# Inpp4a (Inositol polyphosphate-4-phosphatase type I A) in Rattus norvegicus

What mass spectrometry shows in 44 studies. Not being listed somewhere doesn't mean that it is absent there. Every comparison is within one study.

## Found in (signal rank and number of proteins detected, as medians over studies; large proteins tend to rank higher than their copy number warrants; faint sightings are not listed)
spinal cord | no. 260 of 6200 (3 studies, 140 to 1500)
lateral septum | no. 580 of 3800 (1 study)
neurointermediate lobe of pituitary | no. 900 of 7400 (2 studies, 740 to 1100)
nucleus accumbens | no. 840 of 5900 (2 studies, 600 to 1100)
cerebellum molecular layer | no. 790 of 5100 (1 study)
medial prefrontal cortex | no. 750 of 4500 (1 study)
cerebellar white matter | no. 860 of 4900 (1 study)
medial amygdala | no. 900 of 4500 (1 study)
frontal cortex | no. 1100 of 5800 (2 studies, 510 to 1700)
hippocampus | no. 1200 of 4600 (8 studies, middle half 880 to 1600)
brain | no. 1100 of 3200 (9 studies, middle half 820 to 1400)
cerebral cortex | no. 1300 of 3900 (1 study)
neocortex | no. 1200 of 3300 (1 study)
cortical neurons | no. 1300 of 3300 (2 studies, 1200 to 1300)
NR8383 cells | no. 920 of 1300 (1 study)
PC12 cells | no. 1200 of 1900 (1 study)
heart | no. 2700 of 6700 (1 study)
trigeminal ganglion | no. 2500 of 4800 (1 study)
left atrium | no. 3300 of 5600 (1 study)
submandibular gland | no. 3100 of 4700 (1 study)
INS-1E cells | no. 4700 of 10000 (1 study)
right atrium | no. 3500 of 5700 (1 study)
right ventricle | no. 3500 of 5300 (1 study)
left ventricle | no. 3700 of 5400 (1 study)
cultured neuronal cells | no. 4100 of 6300 (1 study)

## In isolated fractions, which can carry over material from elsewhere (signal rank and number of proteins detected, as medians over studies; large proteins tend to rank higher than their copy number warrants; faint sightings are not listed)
frontal cortex, synaptosomes | no. 610 of 6700 (1 study)
hippocampus, synaptosomes | no. 590 of 2100 (1 study)
cultured neurons, membranes | no. 650 of 2300 (1 study)

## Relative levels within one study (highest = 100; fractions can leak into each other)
fractions of INS-1E cells: cytoplasm 100, whole 29, nucleus 8, membranes 5

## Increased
1 day of differentiation vs undifferentiated myoblasts, in membrane-enriched fraction of rat L6 myoblast cell line differentiated into myotubes: 1.4× (n=3)
3 days of differentiation vs undifferentiated myoblasts, in membrane-enriched fraction of rat L6 myoblast cell line differentiated into myotubes: 1.8× (n=3)
7-day myotubes vs undifferentiated myoblasts, in membrane-enriched fraction of rat L6 myoblast cell line differentiated into myotubes: 3.1× (n=3)
Fbxw7 siRNA knockdown vs non-targeting control siRNA, in rat primary oligodendrocyte precursor cells differentiated into oligodendrocytes in culture for 72 h after siRNA electroporation: 1.3× (n=5)

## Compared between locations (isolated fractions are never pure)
synaptic vesicle fraction vs synaptosome fraction, in Rattus norvegicus brain: 3.6× lower (n=3)
cytoplasm vs total lysate, in Rattus norvegicus INS-1E cells: 2.6× higher (n=3)
membrane fraction vs total lysate, in Rattus norvegicus INS-1E cells: 6.8× lower (n=3)
nucleus vs total lysate, in Rattus norvegicus INS-1E cells: 4× lower (n=3)
left atrium vs left ventricle, in heart tissue of rats: 1.6× higher (n=3)